PslG (pslG), Pseudomonas aeruginosa

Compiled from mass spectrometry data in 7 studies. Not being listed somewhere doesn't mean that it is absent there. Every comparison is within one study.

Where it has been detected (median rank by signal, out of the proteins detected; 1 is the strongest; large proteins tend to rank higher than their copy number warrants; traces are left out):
- pellicle biofilm  #700 of 1800 (1 study)
- cultured cells (Pseudomonas aeruginosa with Pseudomonas phage WCHPA-P1)  #2000 of 3400 (1 study)
- cultured cells  #2300 of 3900 (5 studies, 1700 to 3000)
- cultured cells (Pseudomonas aeruginosa with Pseudomonas phage phiKZ)  #2300 of 3300 (1 study)

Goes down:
- nutrient-replete growth vs 48 h nitrogen starvation [Pseudomonas aeruginosa UCBPP-PA14 cells in MOPS minimal medium]: 4.4× (n=4)